**Proteins of the dissected adult Caenorhabditis elegans intestine (rows 1–358 of 1791)**

Intestines were dissected from adult wild-type Caenorhabditis elegans hermaphrodites and digested as single tissues for label-free proteomics. The worm intestine absorbs and stores nutrients, makes yolk proteins for the developing oocytes, and holds lysosome-related organelles called gut granules.

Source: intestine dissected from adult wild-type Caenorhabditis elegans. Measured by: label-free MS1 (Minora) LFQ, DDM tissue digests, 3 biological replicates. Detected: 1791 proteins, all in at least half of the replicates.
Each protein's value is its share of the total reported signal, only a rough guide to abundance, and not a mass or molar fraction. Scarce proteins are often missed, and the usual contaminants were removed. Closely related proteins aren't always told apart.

rank	gene	name	amount (%)	detected_in
1	vit-4	Vitellogenin-4	3.1	3/3
2	atp-2	ATP synthase subunit beta, mitochondrial	2.5	3/3
3	atp-1	ATP synthase subunit alpha, mitochondrial	2.3	3/3
4	vgln-1	ViGiLN homolog	2	3/3
5	vit-2	Vitellogenin-2	1.6	3/3
6	rplp-0	Large ribosomal subunit protein uL10	1.6	3/3
7	ant-1.1	ADP/ATP translocase	1.5	3/3
8	eef-1A.1	Elongation factor 1-alpha	1.3	3/3
9	vit-6	Vitellogenin-6	1.1	3/3
10	alh-8	Probable methylmalonate-semialdehyde/malonate-semialdehyde dehydrogenase [acylating], mitochondrial	1	3/3
11	gdh-1	Glutamate dehydrogenase	0.98	3/3
12	vha-12	V-type proton ATPase subunit B 1	0.94	3/3
13	vdac-1	Probable voltage-dependent anion-selective channel	0.92	3/3
14	act-1	Actin-1	0.86	3/3
15	pdi-2	Protein disulfide-isomerase 2	0.84	3/3
16	nep-17	NEPrilysin metallopeptidase family	0.82	3/3
17	act-5	Actin	0.81	3/3
18	rps-4	Small ribosomal subunit protein eS4	0.81	3/3
19	eef-1B.2	Probable elongation factor 1-beta/1-delta 2	0.75	3/3
20	acdh-1	Acyl CoA DeHydrogenase	0.75	3/3
21	rpl-5	Large ribosomal subunit protein uL18	0.74	3/3
22	vha-13	V-type proton ATPase catalytic subunit A	0.73	3/3
23	rps-3A	Small ribosomal subunit protein eS1	0.71	3/3
24	hsp-60	Chaperonin homolog Hsp-60, mitochondrial	0.71	3/3
25	rpl-7	Large ribosomal subunit protein uL30	0.68	3/3
26	rpl-3	Large ribosomal subunit protein uL3	0.68	3/3
27	rpl-6	Large ribosomal subunit protein eL6	0.67	3/3
28	ech-6	Probable enoyl-CoA hydratase, mitochondrial	0.67	3/3
29	rpl-4	Large ribosomal subunit protein uL4	0.66	3/3
30	rps-0	Small ribosomal subunit protein uS2	0.65	3/3
31	rps-18	40S ribosomal protein S18	0.62	3/3
32	hsp-1	Heat shock protein hsp-1	0.62	3/3
33	asp-1	Aspartic protease 1	0.62	3/3
34	rps-3	Small ribosomal subunit protein uS3	0.57	3/3
35	mdh-2	Malate dehydrogenase, mitochondrial	0.56	3/3
36	rpl-7A	Large ribosomal subunit protein eL8	0.54	3/3
37	rps-7	Small ribosomal subunit protein eS7	0.54	3/3
38	rpl-13	Large ribosomal subunit protein eL13	0.53	3/3
39	rack-1	Small ribosomal subunit protein RACK1	0.53	3/3
40	tsn-1	Staphylococcal nuclease domain-containing protein	0.52	3/3
41	crt-1	Calreticulin	0.51	3/3
42	vha-8	V-type proton ATPase subunit E	0.51	3/3
43	rplp-1	Large ribosomal subunit protein P1	0.51	3/3
44	rpl-10a	Large ribosomal subunit protein uL1	0.51	3/3
45	ugt-22	UDP-glucuronosyltransferase	0.49	3/3
46	ahcy-1	Adenosylhomocysteinase	0.48	3/3
47	rps-10	S10_plectin domain-containing protein	0.47	3/3
48	rpl-19	Large ribosomal subunit protein eL19	0.47	3/3
49	hsp-3	Heat shock 70 kDa protein C	0.46	3/3
50	cts-1	Probable citrate synthase, mitochondrial	0.46	3/3
51	rps-17	Small ribosomal subunit protein eS17	0.46	3/3
52	eef-2	Elongation factor 2	0.45	3/3
53	rps-19	Small ribosomal subunit protein eS19	0.44	3/3
54	rpl-8	Large ribosomal subunit protein uL2	0.43	3/3
55	rps-8	Small ribosomal subunit protein eS8	0.43	3/3
56	pdi-3	Protein disulfide-isomerase	0.43	3/3
57	hphd-1	Hydroxyacid-oxoacid transhydrogenase, mitochondrial	0.43	3/3
58	rps-13	Small ribosomal subunit protein uS15	0.41	3/3
59	ucr-1	Cytochrome b-c1 complex subunit 1, mitochondrial	0.4	3/3
60	rplp-2.1	Large ribosomal subunit protein P2	0.39	3/3
61	rps-2	Small ribosomal subunit protein uS5	0.39	3/3
62	rpl-21	Large ribosomal subunit protein eL21	0.39	3/3
63	eef-1G	Probable elongation factor 1-gamma	0.38	3/3
64	rps-22	Ribosomal Protein, Small subunit	0.38	3/3
65	rpl-18	Large ribosomal subunit protein eL18	0.38	3/3
66	rpl-26	Large ribosomal subunit protein uL24	0.37	3/3
67	dhs-25	DeHydrogenases, Short chain	0.37	3/3
68	ctsa-2	Carboxypeptidase	0.36	3/3
69	atp-5	ATP synthase subunit d, mitochondrial	0.35	3/3
70	rpl-24	Large ribosomal subunit protein eL24	0.35	3/3
71	alh-1	Aldedh domain-containing protein	0.35	3/3
72	eat-6	Sodium/potassium-transporting ATPase subunit alpha	0.35	3/3
73	rpl-27	Large ribosomal subunit protein eL27	0.34	3/3
74	tbb-2	Tubulin beta-2 chain	0.33	3/3
75	rpl-12	Large ribosomal subunit protein uL11	0.33	3/3
76	rps-24	40S ribosomal protein S24	0.33	3/3
77	rpl-17	Large ribosomal subunit protein uL22	0.32	3/3
78	vit-5	Vitellogenin-5	0.31	3/3
79	rpl-18A	Large ribosomal subunit protein eL20	0.31	3/3
80	hsp-6	Heat shock protein hsp-6	0.31	3/3
81	rps-6	Small ribosomal subunit protein eS6	0.31	3/3
82	ifb-2	Intermediate filament protein ifb-2	0.3	3/3
83	dhs-28	SCP2 domain-containing protein	0.29	3/3
84	anc-1	Nuclear anchorage protein 1	0.29	3/3
85	rpl-36	Large ribosomal subunit protein eL36	0.29	3/3
86	rla-2	60S acidic ribosomal protein P2	0.29	3/3
87	vha-11	V-type proton ATPase subunit C	0.28	3/3
88	atp-3	ATP synthase subunit O, mitochondrial	0.28	3/3
89	calu-1	CALUmenin (Calcium-binding protein) homolog	0.28	3/3
90	F01G4.6	Phosphate carrier protein, mitochondrial	0.28	3/3
91	rps-9	Small ribosomal subunit protein uS4	0.27	3/3
92	rps-21	Small ribosomal subunit protein eS21	0.27	3/3
93	let-767	Very-long-chain 3-oxooacyl-coA reductase let-767	0.27	3/3
94	rps-16	Small ribosomal subunit protein uS9	0.26	3/3
95	F27D4.1	Probable electron transfer flavoprotein subunit alpha, mitochondrial	0.26	3/3
96	rps-15	Small ribosomal subunit protein uS19	0.26	3/3
97	dct-18	DAF-16/FOXO Controlled, germline Tumor affecting	0.26	3/3
98	vit-1	Vitellogenin-1	0.26	3/3
99	asp-6	Aspartic protease 6	0.26	3/3
100	rpl-32	60S ribosomal protein L32	0.26	3/3
101	dct-16	DAF-16/FOXO Controlled, germline Tumor affecting	0.25	3/3
102	rps-28	Small ribosomal subunit protein eS28	0.25	3/3
103	C18B2.5	G domain-containing protein	0.25	3/3
104	far-2	Fatty-acid and retinol-binding protein 2	0.25	3/3
105	rpl-10L	Large ribosomal subunit protein uL16	0.25	3/3
106	asb-2	ATP synthase F(0) complex subunit B2, mitochondrial	0.24	3/3
107	sca-1	Calcium-transporting ATPase	0.24	3/3
108	rpl-13A	Large ribosomal subunit protein uL13	0.22	3/3
109	rpl-9	Large ribosomal subunit protein uL6	0.22	3/3
110	hsp-90	Heat shock protein 90	0.22	3/3
111	rps-12	Small ribosomal subunit protein eS12	0.21	3/3
112	ret-1	Reticulon-like protein	0.21	3/3
113	acaa-2	ACetyl-CoA Acyltransferase 2 homolog	0.21	3/3
114	vha-15	Probable V-type proton ATPase subunit H 2	0.21	3/3
115	enpl-1	Endoplasmin homolog	0.21	3/3
116	tba-2	Tubulin alpha-2 chain	0.21	3/3
117	trap-1	Translocon-associated protein subunit alpha	0.2	3/3
118	rps-20	40S ribosomal protein S20	0.2	3/3
119	CELE_F23C8.5	Electron transfer flavoprotein subunit beta	0.2	3/3
120	rpl-14	60S ribosomal protein L14	0.2	3/3
121	CELE_F28B4.3	C-type LECtin	0.2	3/3
122	kat-1	Acetyl-CoA acetyltransferase homolog, mitochondrial	0.2	3/3
123	dld-1	Dihydrolipoyl dehydrogenase, mitochondrial	0.19	3/3
124	ubq-2	Ubiquitin-ribosomal protein eL40 fusion protein	0.19	3/3
125	hach-1	3-hydroxyisobutyryl-CoA hydrolase, mitochondrial	0.19	3/3
126	CELE_Y37E3.8	60S ribosomal protein L27a	0.19	3/3
127	pdi-1	Protein disulfide-isomerase 1	0.19	3/3
128	hsp-4	Endoplasmic reticulum chaperone BiP homolog	0.19	3/3
129	rpl-11.1	Large ribosomal subunit protein uL5A	0.18	3/3
130	rpl-15	Large ribosomal subunit protein eL15	0.18	3/3
131	sec-61.a	Plug_translocon domain-containing protein	0.18	3/3
132	fat-2	Delta(12) fatty acid desaturase fat-2	0.18	3/3
133	acdh-12	Acyl CoA DeHydrogenase	0.17	3/3
134	ads-1	Alkyldihydroxyacetonephosphate synthase	0.17	3/3
135	trap-4	Translocon-associated protein subunit delta	0.17	3/3
136	cyn-5	Peptidyl-prolyl cis-trans isomerase 5	0.17	3/3
137	asp-5	Peptidase A1 domain-containing protein	0.17	3/3
138	CELE_Y69A2AR.18	ATP synthase subunit gamma	0.17	3/3
139	atp-4	ATP synthase-coupling factor 6, mitochondrial	0.17	3/3
140	ctsa-1.1	Serine carboxypeptidase ctsa-1.1	0.16	3/3
141	gldc-1	Glycine cleavage system P protein	0.16	3/3
142	tag-10	Protein TolB	0.16	2/3
143	F58F12.1	ATP synthase subunit delta, mitochondrial	0.16	3/3
144	mel-32	Serine hydroxymethyltransferase	0.16	3/3
145	nep-22	NEPrilysin metallopeptidase family	0.16	3/3
146	rps-11	40S ribosomal protein S11	0.15	3/3
147	iff-2	Eukaryotic translation initiation factor 5A-2	0.15	3/3
148	K12H4.7	Putative serine protease K12H4.7	0.15	3/3
149	prdx-2	Peroxiredoxin prdx-2	0.15	3/3
150	ard-1	Alcohol/Ribitol Dehydrogenase family	0.14	3/3
151	nuo-5	NADH-ubiquinone oxidoreductase 75 kDa subunit, mitochondrial	0.14	3/3
152	cox-5A	Cytochrome c oxidase subunit 5A, mitochondrial	0.14	3/3
153	icd-2	Nascent polypeptide-associated complex subunit alpha	0.14	3/3
154	vha-6	V-type proton ATPase 116 kDa subunit a 3	0.14	3/3
155	rpl-23	Large ribosomal subunit protein uL14	0.14	3/3
156	hpo-34	ZM domain-containing protein	0.14	3/3
157	ogdh-1	2-oxoglutarate dehydrogenase, mitochondrial	0.14	3/3
158	aco-2	Probable aconitate hydratase, mitochondrial	0.14	3/3
159	CELE_F36A2.7	Cytochrome c oxidase subunit 4	0.14	3/3
160	kdp-1	KASH (Klarsicht/ANC-1/Syne Homology) Domain Protein	0.14	3/3
161	pyc-1	Pyruvate carboxylase 1	0.14	3/3
162	suca-1	Succinate--CoA ligase [ADP-forming] subunit beta, mitochondrial	0.14	3/3
163	mai-2	ATPase inhibitor mai-2, mitochondrial	0.14	3/3
164	lec-1	32 kDa beta-galactoside-binding lectin	0.14	3/3
165	CELE_R04F11.2	ATP synthase subunit e, mitochondrial	0.13	3/3
166	pud-1.2	PUD1_2 domain-containing protein	0.13	3/3
167	rpl-30	60S ribosomal protein L30	0.13	3/3
168	nrfl-1	Na(+)/H(+) exchange regulatory cofactor-like protein nrfl-1	0.13	3/3
169	rpl-34	60S ribosomal protein L34	0.13	3/3
170	bckd-1A	2-oxoisovalerate dehydrogenase subunit alpha, mitochondrial	0.13	3/3
171	nlt-1	Non-specific lipid-transfer protein-like 1	0.13	3/3
172	CELE_T19D12.4	VWFA domain-containing protein	0.13	3/3
173	pmp-5	ABC transmembrane type-1 domain-containing protein	0.12	3/3
174	ech-1.2	Enoyl-CoA Hydratase	0.12	3/3
175	rps-27	Small ribosomal subunit protein eS27	0.12	3/3
176	rps-5	Small ribosomal subunit protein uS7	0.12	3/3
177	gta-1	Probable 4-aminobutyrate aminotransferase, mitochondrial	0.12	3/3
178	ucr-2.1	Ubiquinol-Cytochrome c oxidoReductase complex	0.12	3/3
179	icd-1	Transcription factor BTF3 homolog	0.12	3/3
180	ribo-1	Dolichyl-diphosphooligosaccharide--protein glycosyltransferase subunit 1	0.12	3/3
181	cox-4	Cytochrome c oxidase subunit 4	0.12	3/3
182	rpl-28	Large ribosomal subunit protein eL28	0.12	3/3
183	erm-1	Moesin/ezrin/radixin homolog 1	0.12	3/3
184	oatr-1	Probable ornithine aminotransferase, mitochondrial	0.12	3/3
185	cox-6b	Cytochrome OXidase assembly protein	0.12	3/3
186	vit-3	Vitellogenin-3	0.12	3/3
187	rpl-35	Large ribosomal subunit protein uL29	0.12	3/3
188	C05C10.3	Probable succinyl-CoA:3-ketoacid coenzyme A transferase, mitochondrial	0.12	3/3
189	fum-1	Probable fumarate hydratase, mitochondrial	0.11	3/3
190	F09B12.3	Putative phospholipase B-like 2	0.11	3/3
191	ldp-1	Lipid droplet localized protein	0.11	3/3
192	pdi-6	Protein disulfide-isomerase A6 homolog	0.11	3/3
193	dlat-1	Dihydrolipoyllysine-residue acetyltransferase component of pyruvate dehydrogenase complex, mitochondrial	0.11	3/3
194	CELE_Y16B4A.2	Carboxypeptidase	0.11	3/3
195	pud-2.1	Protein Up-regulated in Daf-2(Gf)	0.11	3/3
196	isp-1	Cytochrome b-c1 complex subunit Rieske, mitochondrial	0.11	3/3
197	rpl-22	Large ribosomal subunit protein eL22	0.11	3/3
198	CELE_Y22D7AL.10	10 kDa heat shock protein, mitochondrial	0.11	3/3
199	cyc-1	Cytochrome c domain-containing protein	0.11	3/3
200	tct-1	Translationally-controlled tumor protein homolog	0.11	3/3
201	cey-4	CSD domain-containing protein	0.11	3/3
202	vha-16	V-type proton ATPase subunit	0.11	3/3
203	mccc-1	MethylCrotonoyl-Coenzyme A Carboxylase (Alpha)	0.11	3/3
204	cdc-48.2	Transitional endoplasmic reticulum ATPase homolog 2	0.1	3/3
205	CELE_W08E12.7	Peptidase_M24 domain-containing protein	0.1	3/3
206	ifc-2	Intermediate filament protein ifc-2	0.1	3/3
207	gcst-1	Aminomethyltransferase	0.1	3/3
208	elo-6	Long chain fatty acid elongase 6	0.1	3/3
209	rps-23	Small ribosomal subunit protein uS12	0.1	3/3
210	rpl-23A.2	Large ribosomal subunit protein uL23B	0.099	3/3
211	cpl-1	Cathepsin L-like	0.098	3/3
212	chc-1	Probable clathrin heavy chain 1	0.096	3/3
213	pab-1	Polyadenylate-binding protein	0.096	3/3
214	rpl-23A.1	Large ribosomal subunit protein uL23A	0.095	3/3
215	apy-1	Apyrase apy-1	0.095	3/3
216	phb-1	Mitochondrial prohibitin complex protein 1	0.095	3/3
217	CELE_Y71F9AL.9	CUE domain-containing protein	0.093	3/3
218	dbt-1	Lipoamide acyltransferase component of branched-chain alpha-keto acid dehydrogenase complex, mitochondrial	0.092	3/3
219	vig-1	HABP4_PAI-RBP1 domain-containing protein	0.092	3/3
220	immt-1	MICOS complex subunit MIC60-1	0.092	3/3
221	lron-7	LRRCT domain-containing protein	0.089	3/3
222	hacl-1	2-HydroxyAcyl-CoA Lyase 1	0.089	3/3
223	ucr-2.2	Peptidase_M16 domain-containing protein	0.089	3/3
224	arf-3	ADP-ribosylation factor	0.088	3/3
225	cox-6A	Cytochrome c oxidase subunit 6A, mitochondrial	0.088	3/3
226	rab-1	RAB family	0.087	3/3
227	sucl-1	Succinate--CoA ligase [ADP/GDP-forming] subunit alpha, mitochondrial	0.085	3/3
228	aldo-2	Fructose-bisphosphate aldolase 2	0.085	3/3
229	acs-5	Long-chain-fatty-acid--CoA ligase	0.085	3/3
230	vha-10	Probable V-type proton ATPase subunit G	0.085	3/3
231	daf-22	Non-specific lipid-transfer protein-like 2	0.084	3/3
232	bcat-1	Branched-chain-amino-acid aminotransferase, cytosolic	0.082	3/3
233	pdhb-1	Pyruvate dehydrogenase E1 component subunit beta, mitochondrial	0.081	3/3
234	CELE_T25C12.3	C-type LECtin	0.081	3/3
235	ivd-1	Isovaleryl-CoA dehydrogenase, mitochondrial	0.081	3/3
236	rps-30	40S ribosomal protein S30	0.08	3/3
237	nuc-1	Deoxyribonuclease-2	0.08	3/3
238	CELE_T02H6.11	Cytochrome b-c1 complex subunit 7	0.08	3/3
239	rpl-35A	Large ribosomal subunit protein eL33	0.078	3/3
240	acly-1	Probable ATP-citrate synthase	0.077	3/3
241	hpo-19	NADH-cytochrome b5 reductase	0.077	3/3
242	rps-29	40S ribosomal protein S29	0.077	3/3
243	CELE_F54E2.1	CUB_2 domain-containing protein	0.077	3/3
244	sdha-1	Succinate dehydrogenase [ubiquinone] flavoprotein subunit, mitochondrial	0.077	3/3
245	ctsa-3.1	Serine carboxypeptidase ctsa-3.1	0.076	3/3
246	kars-1	Lysine--tRNA ligase	0.076	3/3
247	glrx-21	Glutaredoxin domain-containing protein	0.076	3/3
248	nra-4	Nicotinic receptor-associated protein 4	0.075	3/3
249	sec-61.b	Protein transport protein Sec61 subunit beta	0.075	3/3
250	folt-2	Folate-like transporter 2	0.075	3/3
251	dod-19	Downstream Of DAF-16 (Regulated by DAF-16)	0.075	3/3
252	dhs-3	Protein dhs-3	0.075	3/3
253	nap-1	Nucleosome Assembly Protein	0.075	3/3
254	rps-14	Small ribosomal subunit protein uS11	0.075	3/3
255	fat-1	Omega-3 fatty acid desaturase fat-1	0.075	3/3
256	ugt-62	UDP-glucuronosyltransferase	0.074	3/3
257	lys-1	Lysozyme-like protein 1	0.073	3/3
258	hadb-1	Probable 3-ketoacyl-CoA thiolase	0.073	3/3
259	cytb-5.1	Cytochrome b5 heme-binding domain-containing protein	0.073	3/3
260	par-5	14-3-3-like protein 1	0.071	3/3
261	his-3	Histone H2A	0.071	3/3
262	nkb-3	Probable sodium/potassium-transporting ATPase subunit beta-3	0.071	3/3
263	bckd-1b	Transket_pyr domain-containing protein	0.07	3/3
264	CELE_W01D2.1	Ribosomal protein L37	0.07	3/3
265	pod-2	acetyl-CoA carboxylase	0.07	3/3
266	cyn-1	Peptidyl-prolyl cis-trans isomerase 1	0.069	3/3
267	asg-2	Probable ATP synthase subunit g 2, mitochondrial	0.069	3/3
268	far-1	Fatty-acid and retinol-binding protein 1	0.069	3/3
269	rps-26	Small ribosomal subunit protein eS26	0.069	3/3
270	maoc-1	MAO-C-like dehydratase domain	0.067	3/3
271	rpl-29	60S ribosomal protein L29	0.067	3/3
272	cyp-35a3	CYtochrome P450 family	0.067	3/3
273	dhgd-1	FAD-binding PCMH-type domain-containing protein	0.067	3/3
274	acer-1	Acetyl-CoA hydrolase	0.067	3/3
275	CELE_K06G5.1	VWFA domain-containing protein	0.067	3/3
276	lfi-1	Lin-5 (Five) Interacting protein	0.067	3/3
277	acs-14	Fatty Acid CoA Synthetase family	0.067	3/3
278	pho-1	Intestinal acid phosphatase	0.066	3/3
279	trap-2	Translocon-associated protein subunit beta	0.066	3/3
280	lmp-1	LAMP family protein lmp-1	0.066	3/3
281	cest-25	COesterase domain-containing protein	0.066	3/3
282	tkt-1	Transket_pyr domain-containing protein	0.066	3/3
283	ctc-2	Cytochrome c oxidase subunit 2	0.065	3/3
284	ears-1	glutamate--tRNA ligase	0.065	3/3
285	asp-3	Aspartic protease 3	0.065	3/3
286	emb-8	NADPH--cytochrome P450 reductase	0.065	3/3
287	nduv-2	Probable NADH dehydrogenase [ubiquinone] flavoprotein 2, mitochondrial	0.064	3/3
288	idha-1	Probable isocitrate dehydrogenase [NAD] subunit alpha, mitochondrial	0.064	3/3
289	his-1	Histone H4	0.064	3/3
290	fib-1	rRNA 2'-O-methyltransferase fibrillarin	0.064	3/3
291	vha-14	V-type proton ATPase subunit D	0.063	3/3
292	cpt-2	Calponin-homology (CH) domain-containing protein	0.063	3/3
293	nuo-4	NADH dehydrogenase [ubiquinone] 1 alpha subcomplex subunit 10, mitochondrial	0.063	3/3
294	cyc-2.1	Cytochrome c 2.1	0.062	3/3
295	Y54F10AM.8	Putative phospholipase B-like 3	0.062	3/3
296	cyp-35c1	CYtochrome P450 family	0.062	3/3
297	spc-1	SPeCtrin	0.062	3/3
298	rpl-36A	Large ribosomal subunit protein eL42	0.061	3/3
299	let-754	Adenylate kinase	0.061	3/3
300	ctl-2	Peroxisomal catalase 1	0.061	3/3
301	asp-2	Peptidase A1 domain-containing protein	0.061	3/3
302	rme-1	Receptor Mediated Endocytosis	0.061	3/3
303	lec-6	Galectin	0.06	3/3
304	CELE_F29B9.11	Cytochrome c oxidase polypeptide VIIc	0.06	3/3
305	his-41	Probable histone H2B 3	0.059	3/3
306	C05D12.3	EGF-like domain-containing protein	0.059	3/3
307	pdha-1	Probable pyruvate dehydrogenase E1 component subunit alpha, mitochondrial	0.059	3/3
308	vha-19	V-type proton ATPase subunit S1	0.058	3/3
309	CELE_F28H7.3	Lipase_3 domain-containing protein	0.058	3/3
310	pyr-1	Multifunctional protein pyr-1	0.058	3/3
311	sptl-1	Serine palmitoyltransferase 1	0.058	3/3
312	hpo-18	ATP synthase subunit epsilon, mitochondrial	0.057	3/3
313	vha-2	V-type proton ATPase 16 kDa proteolipid subunit c 3	0.057	3/3
314	art-1	Probable very-long-chain enoyl-CoA reductase art-1	0.056	3/3
315	lars-1	Leucine--tRNA ligase	0.056	3/3
316	CELE_W05H9.1	Lysosome-Related Organelle protein	0.056	3/3
317	pas-5	Proteasome subunit alpha type-5	0.056	3/3
318	dpyd-1	Dihydropyrimidine dehydrogenase [NADP(+)]	0.056	3/3
319	tcc-1	Transmembrane and Coiled-Coil protein	0.055	3/3
320	glp-4	Valine--tRNA ligase	0.055	3/3
321	decr-1.1	Uncharacterized oxidoreductase F53C11.3	0.055	3/3
322	ftn-2	Ferritin	0.055	3/3
323	gpd-1	Glyceraldehyde-3-phosphate dehydrogenase 1	0.055	3/3
324	alh-4	Aldehyde dehydrogenase	0.055	3/3
325	rps-25	Small ribosomal subunit protein eS25	0.055	3/3
326	CELE_F45H10.2	Cytochrome b-c1 complex subunit 8	0.055	3/3
327	mccc-2	Probable methylcrotonoyl-CoA carboxylase beta chain, mitochondrial	0.054	3/3
328	ctsa-1.2	Serine carboxypeptidase ctsa-1.2	0.054	3/3
329	CELE_F59C6.5	NADH dehydrogenase [ubiquinone] 1 beta subcomplex subunit 10	0.054	3/3
330	ndua-5	Probable NADH dehydrogenase [ubiquinone] 1 alpha subcomplex subunit 5	0.053	3/3
331	T16G12.1	Putative aminopeptidase-2	0.053	3/3
332	asp-13	Peptidase A1 domain-containing protein	0.053	3/3
333	CELE_ZK6.11	CUB_2 domain-containing protein	0.052	3/3
334	CELE_T14G8.3	Hypoxia up-regulated protein 1	0.052	3/3
335	tufm-1	Elongation factor Tu, mitochondrial	0.051	3/3
336	iars-1	Isoleucine--tRNA ligase, cytoplasmic	0.051	3/3
337	endu-2	Endoribonuclease	0.05	3/3
338	tpp-2	Tripeptidyl-peptidase 2	0.05	3/3
339	CELE_R06C1.4	RRM domain-containing protein	0.05	3/3
340	CELE_F59B1.2	Secreted protein	0.049	3/3
341	B0272.3	Probable 3-hydroxyacyl-CoA dehydrogenase B0272.3	0.049	3/3
342	alh-13	Probable delta-1-pyrroline-5-carboxylate synthase	0.048	3/3
343	spl-1	Sphingosine-1-phosphate lyase	0.048	3/3
344	enol-1	Enolase	0.048	3/3
345	cyp-25a2	CYtochrome P450 family	0.048	3/3
346	nol-58	Nop domain-containing protein	0.047	3/3
347	CELE_R151.2	ribose-phosphate diphosphokinase	0.047	3/3
348	CELE_ZK809.3	NADH dehydrogenase [ubiquinone] 1 beta subcomplex subunit 6	0.047	3/3
349	qars-1	Probable glutamine--tRNA ligase	0.047	3/3
350	haf-9	ABC-type antigen peptide transporter	0.046	3/3
351	CELE_Y56A3A.19	Acyl carrier protein	0.046	3/3
352	CELE_Y37E3.17	Dimethylglycine dehydrogenase, mitochondrial	0.045	3/3
353	ostd-1	Dolichyl-diphosphooligosaccharide--protein glycosyltransferase subunit 2	0.045	3/3
354	lbp-6	Fatty acid-binding protein homolog 6	0.045	3/3
355	mars-1	Methionine--tRNA ligase, cytoplasmic	0.045	3/3
356	vha-9	Probable V-type proton ATPase subunit F	0.045	3/3
357	ttx-7	Inositol monophosphatase ttx-7	0.045	3/3
358	nol-56	Nucleolar protein 56	0.044	3/3

Vitellogenins (vit-4, vit-2, vit-6) rank among the most abundant proteins. These yolk proteins are made in the intestine and exported to the germline. Intestine-specific actin act-5, V-type ATPase subunits, an intestinal acid phosphatase and many mitochondrial and ribosomal proteins also feature.